Cyp2j3, Cytochrome P450 2J3 in Rattus norvegicus

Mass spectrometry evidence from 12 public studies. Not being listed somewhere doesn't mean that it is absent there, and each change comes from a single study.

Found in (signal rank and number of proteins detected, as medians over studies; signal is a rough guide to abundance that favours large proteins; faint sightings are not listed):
* liver  no. 1500 of 3400 (9 studies, middle half 1500 to 1900)
* frontal cortex  no. 4500 of 6700 (1 study)

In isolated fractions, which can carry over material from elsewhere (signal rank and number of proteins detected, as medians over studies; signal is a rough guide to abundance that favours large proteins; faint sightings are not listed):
* liver, microsomes  no. 810 of 5400 (1 study)

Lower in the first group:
* bile acid diet (1% w/w, 10 days) vs control diet — colonic epithelial cells isolated from male Wistar Munich rats — 1.4-fold (n=5)
* ZSF1 obese HFpEF vs WKY control — liver of rats — 1.7-fold (n=5)